# Sus scrofa LAMB3 (Laminin subunit beta 3)

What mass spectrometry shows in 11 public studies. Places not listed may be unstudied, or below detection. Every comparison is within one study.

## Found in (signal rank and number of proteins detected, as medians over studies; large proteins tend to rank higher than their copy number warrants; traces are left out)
• anterior pituitary cells [#83 of 6400 (1 study)]
• lung [#700 of 2800 (2 studies, 140 to 1300)]
• pancreatic ductal organoids [#1500 of 8300 (1 study)]
• proximal colon [#1000 of 3500 (1 study)]
• lung lower lobe [#1100 of 3200 (1 study)]
• lung upper lobe [#1500 of 2900 (1 study)]
• lung [#2000 of 4200 (2 studies, 1100 to 2800)]
• breast [#1400 of 2200 (1 study)]
• IPEC-J2 cells (Sus scrofa with Salmonella enterica) [#1400 of 2100 (1 study)]

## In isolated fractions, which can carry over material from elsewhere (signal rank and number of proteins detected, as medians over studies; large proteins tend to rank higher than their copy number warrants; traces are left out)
• breast, decellularized extracellular matrix [#160 of 1300 (1 study)]
• small intestine, extracellular matrix [#210 of 700 (1 study)]